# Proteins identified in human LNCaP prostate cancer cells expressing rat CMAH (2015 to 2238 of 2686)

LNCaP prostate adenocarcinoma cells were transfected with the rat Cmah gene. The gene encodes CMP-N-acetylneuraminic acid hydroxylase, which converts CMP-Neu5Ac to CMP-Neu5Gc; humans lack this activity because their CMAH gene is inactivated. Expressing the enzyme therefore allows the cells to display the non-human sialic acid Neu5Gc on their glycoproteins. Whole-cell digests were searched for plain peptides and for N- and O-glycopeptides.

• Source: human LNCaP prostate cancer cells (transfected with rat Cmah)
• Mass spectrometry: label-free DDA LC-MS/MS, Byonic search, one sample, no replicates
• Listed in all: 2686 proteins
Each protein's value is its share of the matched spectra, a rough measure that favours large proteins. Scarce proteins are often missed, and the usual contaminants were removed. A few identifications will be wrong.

rank,gene_name,accession,abundance (%)
2015,DGKH,Q86XP1,0.011
2016,NAA50,Q9GZZ1,0.011
2017,GPHN,Q9NQX3,0.011
2018,MBOAT2,Q6ZWT7,0.011
2019,GATAD2A,Q86YP4,0.011
2020,DUSP23,Q9BVJ7,0.011
2021,NOP14,P78316,0.011
2022,PCBD1,P61457,0.011
2023,NDUFB1,O75438,0.011
2024,RTN1,Q16799,0.011
2025,RPL31,P62899,0.011
2026,RBM28,Q9NW13,0.011
2027,CCAR1,Q8IX12,0.011
2028,PPME1,Q9Y570,0.011
2029,EEPD1,Q7L9B9,0.011
2030,SRSF11,Q05519,0.011
2031,TMED5,Q9Y3A6,0.011
2032,HARS1,P12081,0.011
2033,RBBP7,Q16576,0.011
2034,COA3,Q9Y2R0,0.011
2035,PLS3,P13797,0.011
2036,ROMO1,P60602,0.011
2037,RPL11,P62913,0.011
2038,CD9,P21926,0.011
2039,MRPL40,Q9NQ50,0.011
2040,HMG20A,Q9NP66,0.011
2041,MPDU1,O75352,0.011
2042,MRPS21,P82921,0.011
2043,SNX12,Q9UMY4,0.011
2044,RAB11B,Q15907,0.011
2045,UBAC2,Q8NBM4,0.011
2046,GOLT1B,Q9Y3E0,0.011
2047,PRPSAP2,O60256,0.011
2048,IDI1,Q13907,0.011
2049,GCSH,P23434,0.011
2050,SNX5,Q9Y5X3,0.011
2051,MAGT1,Q9H0U3,0.011
2052,WDR3,Q9UNX4,0.011
2053,COX7A2,P14406,0.011
2054,NHP2,Q9NX24,0.011
2055,EI24,O14681,0.011
2056,ZC3H4,Q9UPT8,0.011
2057,PIP4K2C,Q8TBX8,0.011
2058,MTPN,P58546,0.011
2059,SELENOT,P62341,0.011
2060,IRF2BP2,Q7Z5L9,0.011
2061,TIAL1,Q01085,0.011
2062,SEL1L3,Q68CR1,0.011
2063,HMGA1,P17096,0.011
2064,NDUFB3,O43676,0.011
2065,BUD31,P41223,0.011
2066,RPS26,P62854,0.011
2067,SEC61B,P60468,0.011
2068,BRI3BP,Q8WY22,0.011
2069,NDUFB11,Q9NX14,0.011
2070,MCTS1,Q9ULC4,0.011
2071,ATXN2,Q99700,0.011
2072,PKP4,Q99569,0.011
2073,ABCF3,Q9NUQ8,0.011
2074,PRRT4,C9JH25,0.011
2075,RAPGEF2,Q9Y4G8,0.011
2076,MRE11,P49959,0.011
2077,DIP2B,Q9P265,0.011
2078,KIAA1217,Q5T5P2,0.011
2079,SHMT1,P34896,0.011
2080,PEX16,Q9Y5Y5,0.011
2081,YTHDC2,Q9H6S0,0.011
2082,EIF2AK2,P19525,0.011
2083,TRUB2,O95900,0.011
2084,AGO3,Q9H9G7,0.011
2085,GBE1,Q04446,0.011
2086,FHIP2A,Q5W0V3,0.011
2087,FAM50A,Q14320,0.011
2088,CLCN3,P51790,0.011
2089,VMP1,Q96GC9,0.011
2090,KCNN2,Q9H2S1,0.011
2091,ARL3,P36405,0.011
2092,DERL2,Q9GZP9,0.011
2093,EMC2,Q15006,0.011
2094,TMEM256,Q8N2U0,0.011
2095,MRPL52,Q86TS9,0.011
2096,TBCE,Q15813,0.011
2097,BTBD7,Q9P203,0.011
2098,CHCHD2P9,Q5T1J5,0.011
2099,RELCH,Q9P260,0.011
2100,TTLL11,Q8NHH1,0.011
2101,HMGN3,Q15651,0.011
2102,TAF10,Q12962,0.011
2103,ARHGAP17,Q68EM7,0.011
2104,MSRB2,Q9Y3D2,0.011
2105,YTHDF2,Q9Y5A9,0.011
2106,GYG1,P46976,0.011
2107,Q6ZSR9,Q6ZSR9,0.011
2108,PSMB1,P20618,0.011
2109,ATP5MK,Q96IX5,0.011
2110,SLC35B2,Q8TB61,0.011
2111,RECQL,P46063,0.011
2112,TOMM34,Q15785,0.011
2113,POLR2A,P24928,0.011
2114,RFC3,P40938,0.011
2115,ARL6IP4,Q66PJ3,0.011
2116,TM7SF2,O76062,0.011
2117,YIPF6,Q96EC8,0.011
2118,FNDC3A,Q9Y2H6,0.011
2119,EIF4A2,Q14240,0.011
2120,SMNDC1,O75940,0.011
2121,PTMA,P06454,0.011
2122,NAALADL2,Q58DX5,0.011
2123,RBM42,Q9BTD8,0.011
2124,CDS2,O95674,0.011
2125,GAMT,Q14353,0.011
2126,PAFAH1B2,P68402,0.011
2127,RBM10,P98175,0.011
2128,RPS20,P60866,0.011
2129,SIRT3,Q9NTG7,0.011
2130,NPC1,O15118,0.011
2131,ACSF3,Q4G176,0.011
2132,RTN4IP1,Q8WWV3,0.011
2133,NLE1,Q9NVX2,0.011
2134,COA7,Q96BR5,0.011
2135,PRKRA,O75569,0.011
2136,ARL2,P36404,0.011
2137,GLIPR2,Q9H4G4,0.011
2138,RBM27,Q9P2N5,0.011
2139,EXOSC7,Q15024,0.011
2140,COPS8,Q99627,0.011
2141,FKBP1A,P62942,0.011
2142,QSOX1,O00391,0.011
2143,CCDC86,Q9H6F5,0.011
2144,VAMP8,Q9BV40,0.011
2145,SMN1,Q16637,0.011
2146,SDF2,Q99470,0.011
2147,DBNL,Q9UJU6,0.011
2148,CCDC124,Q96CT7,0.011
2149,PCID2,Q5JVF3,0.011
2150,LRPAP1,P30533,0.011
2151,PEX11G,Q96HA9,0.011
2152,IST1,P53990,0.011
2153,TERF2IP,Q9NYB0,0.011
2154,LUC7L3,O95232,0.011
2155,DNAJC5,Q9H3Z4,0.011
2156,NOC3L,Q8WTT2,0.011
2157,HDGFL2,Q7Z4V5,0.011
2158,EIF1,P41567,0.011
2159,SLC1A5,Q15758,0.011
2160,UBXN4,Q92575,0.011
2161,FEN1,P39748,0.011
2162,TMEM209,Q96SK2,0.011
2163,PURA,Q00577,0.011
2164,TMEM43,Q9BTV4,0.011
2165,PTRH1,Q86Y79,0.011
2166,NOP9,Q86U38,0.011
2167,HNRNPLL,Q8WVV9,0.011
2168,GPR89B,P0CG08,0.011
2169,DNAJC1,Q96KC8,0.011
2170,MGAT2,Q10469,0.011
2171,GNPNAT1,Q96EK6,0.011
2172,PWP1,Q13610,0.011
2173,BANF1,O75531,0.011
2174,GLE1,Q53GS7,0.011
2175,AATF,Q9NY61,0.011
2176,QDPR,P09417,0.011
2177,RAB4A,P20338,0.011
2178,ARF6,P62330,0.011
2179,MECP2,P51608,0.011
2180,CHCHD3,Q9NX63,0.011
2181,LANCL2,Q9NS86,0.011
2182,SLC25A40,Q8TBP6,0.011
2183,CBS,P35520,0.011
2184,VTI1B,Q9UEU0,0.011
2185,MRPS17,Q9Y2R5,0.011
2186,SNRPD1,P62314,0.011
2187,SENP3,Q9H4L4,0.011
2188,GIPC1,O14908,0.011
2189,SHC1,P29353,0.011
2190,DNAJB12,Q9NXW2,0.011
2191,PAPSS1,O43252,0.011
2192,P3H1,Q32P28,0.011
2193,STX3,Q13277,0.011
2194,TNFRSF10B,O14763,0.011
2195,SPINT1,O43278,0.011
2196,SLC33A1,O00400,0.011
2197,ADRM1,Q16186,0.011
2198,SAMHD1,Q9Y3Z3,0.011
2199,MRPL27,Q9P0M9,0.011
2200,WDR82,Q6UXN9,0.011
2201,CLCC1,Q96S66,0.011
2202,ABCB7,O75027,0.011
2203,SYNGR2,O43760,0.011
2204,NPLOC4,Q8TAT6,0.011
2205,NAA15,Q9BXJ9,0.011
2206,XAB2,Q9HCS7,0.011
2207,H1-2,P16403,0.011
2208,FDX1,P10109,0.011
2209,RRAGD,Q9NQL2,0.011
2210,DRAP1,Q14919,0.011
2211,PPIH,O43447,0.011
2212,TSG101,Q99816,0.011
2213,TERF2,Q15554,0.011
2214,ARPC2,O15144,0.011
2215,RCC2,Q9P258,0.011
2216,ENPP4,Q9Y6X5,0.011
2217,CLINT1,Q14677,0.011
2218,RHBDD2,Q6NTF9,0.011
2219,SMS,P52788,0.011
2220,UFD1,Q92890,0.011
2221,CDIPT,O14735,0.011
2222,COLGALT1,Q8NBJ5,0.011
2223,S100A9,P06702,0.011
2224,PRPF38A,Q8NAV1,0.011
2225,SREK1,Q8WXA9,0.011
2226,GALNS,P34059,0.011
2227,TMEM30A,Q9NV96,0.011
2228,SRR,Q9GZT4,0.011
2229,PEPD,P12955,0.011
2230,PFKM,P08237,0.011
2231,PI4K2A,Q9BTU6,0.011
2232,POLR2E,P19388,0.011
2233,RTCA,O00442,0.011
2234,SDR39U1,Q9NRG7,0.011
2235,TIMM21,Q9BVV7,0.011
2236,ATP2B4,P23634,0.011
2237,SLC30A7,Q8NEW0,0.011
2238,SNX2,O60749,0.011